# Danio rerio edc4, Enhancer of mRNA-decapping protein 4 [Q1LUT1]

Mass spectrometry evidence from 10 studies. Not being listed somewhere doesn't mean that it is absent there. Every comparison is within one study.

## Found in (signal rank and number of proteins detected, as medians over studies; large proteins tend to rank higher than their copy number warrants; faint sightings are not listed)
- testis; no. 350 of 1100 (1 study)
- retina; no. 400 of 1300 (1 study)
- sperm; no. 840 of 4700 (1 study)
- embryo; no. 1100 of 5700 (2 studies, 640 to 1600)
- PAC2 cells; no. 1800 of 6400 (1 study)
- atrium; no. 2300 of 5300 (1 study)
- ventricle; no. 2300 of 5000 (1 study)
- larva; no. 2700 of 6000 (1 study)
- larval trunk; no. 3100 of 5700 (1 study)
- liver; no. 3000 of 5200 (1 study)